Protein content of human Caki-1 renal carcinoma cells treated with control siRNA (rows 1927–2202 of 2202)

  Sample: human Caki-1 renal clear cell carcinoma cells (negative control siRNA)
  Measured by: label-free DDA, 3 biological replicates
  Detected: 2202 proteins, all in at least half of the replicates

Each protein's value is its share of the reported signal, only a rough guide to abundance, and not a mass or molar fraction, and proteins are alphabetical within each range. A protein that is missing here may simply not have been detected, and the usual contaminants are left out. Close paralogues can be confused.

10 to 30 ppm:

  ABCB7
  ACTR1B
  AFDN
  ANKFY1
  AP3B1
  ARFGEF1
  ATAD1
  CARM1
  CDC42BPB
  CLPX
  CSNK2A2
  CYFIP2
  DENND4C
  DNAJA3
  ECI2
  ERC1
  FAM91A1
  FLOT1
  GBP3
  GOLGA2
  GPD2
  GPT2
  GTPBP1
  GUK1
  IFT27
  KDM1A
  KHDRBS3
  LIG3
  MRPL14
  NDUFV1
  NEXN
  NIF3L1
  NOL11
  OSBPL8
  PAPOLB
  PPP1CC
  PRKCI
  PRPF38A
  RCOR1
  RNASET2
  RRM2B
  RTKN
  SEC23IP
  SEC61A1
  SMARCA5
  SPAG9
  TEX10
  TK1
  TPP2
  TPX2
  XPNPEP3
  YES1

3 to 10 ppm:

  A0A2R8Y445 (DNA helicase)
  A0A3B3IS24 (protein-serine/threonine phosphatase)
  ABCB1
  ACOT1
  ACOT2
  ACOT9
  ADGRE5
  AFG2A
  AFG2B
  AGRN
  AIDA
  AK5
  ANKRD17
  ANXA8
  AP3M1
  APOBEC3D
  APOO
  APPL1
  ARFIP1
  ARMH3
  ASCC3
  ATAD3B
  ATG5
  ATL3
  ATP13A1
  BPNT1
  BRIX1
  C1QBP
  CDK11A
  CDK11B
  CDKN2AIPNL
  CHD4
  CHMP1A
  CHMP3
  CHUK
  CLASP2
  CLIP1
  CNOT9
  COL4A2
  CORO6
  CPSF1
  CPSF2
  CRYBG1
  CSTF3
  CTNNBL1
  DBN1
  DCTPP1
  DERA
  DHRS4L1
  DIP2B
  DNAJC13
  DNTTIP2
  DUS2
  E7EWF7 (Uncharacterized protein)
  EDC4
  EIF2B2
  EIF2B4
  EMC2
  EML4
  ENDOG
  EPB41L3
  ERAL1
  EXOC2
  FANCI
  FDFT1
  FKBP7
  FOXRED1
  FXR2
  FYN
  GBA1
  GEM
  GGCX
  GLMN
  GNA13
  GNAQ
  HDAC1
  HEBP2
  HGS
  HK2
  HLA-B
  HMOX1
  ICMT
  IKBKG
  IQGAP3
  ISG15
  J3KR12 (Pyrroline-5-carboxylate reductase 2)
  KCNMA1
  KIAA2013
  KIF4B
  KIFBP
  L3HYPDH
  LARP7
  LRPAP1
  LUZP1
  LYPLAL1
  MALT1
  MAP4K4
  MDC1
  MET
  METTL1
  METTL3
  MIA3
  MMP14
  MOB4
  MPDU1
  MRPL18
  MRPL19
  MRPL2
  MRPL22
  MTR
  NCKAP1
  NDUFB9
  NEFL
  NELFA
  NFIB
  NFKB1
  NIPSNAP1
  NOC3L
  NOP9
  OPA1
  OSBPL10
  P3H4
  PALM2AKAP2
  PARP14
  PARVB
  PDCL
  PDIA5
  PDLIM2
  PDPR
  PDS5A
  PFKM
  PISD
  PLBD2
  POLE3
  POLR2B
  POP1
  PPIL1
  PPM1A
  PPME1
  PPP1R18
  PPP2R1B
  PPP2R5D
  PPP4R1
  PRKACB
  PRRC2C
  PTPRJ
  PYCR2
  RAB1B
  RAB32
  RAB3GAP2
  RAB5B
  RAB8B
  RABEPK
  RACGAP1
  RANBP3
  RAP2C
  RBFOX1
  RBFOX2
  RBM10
  RBM27
  RBM4B
  RDH11
  RELCH
  RHOG
  ROCK1
  ROCK2
  RPAP3
  RPS10-NUDT3
  RPS6KA2
  SACM1L
  SAFB2
  SAMM50
  SART3
  SBDS
  SERPINB8
  SETD3
  SH3GLB2
  SH3KBP1
  SLC25A18
  SLC25A22
  SLC30A7
  SLC4A7
  SLK
  SMARCC2
  SMC3
  SORT1
  SRC
  SRPK2
  SRPRB
  SRSF12
  SRXN1
  STXBP3
  SUPT5H
  SYMPK
  TBL1XR1
  TIA1
  TIPRL
  TLN2
  TMX2
  TNPO2
  TPBG
  TRIP12
  TRNT1
  UBE2H
  UBE2Z
  USP11
  USP7
  USP9X
  USP9Y
  VPS4A
  WASH2P
  WBP11
  WNK1
  WTAP
  YME1L1
  YTHDF2

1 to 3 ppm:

  ANKHD1
  ATG7
  GCDH
  KIF15
  LOC127814297
  PAM16
  RAB3A
  TRIOBP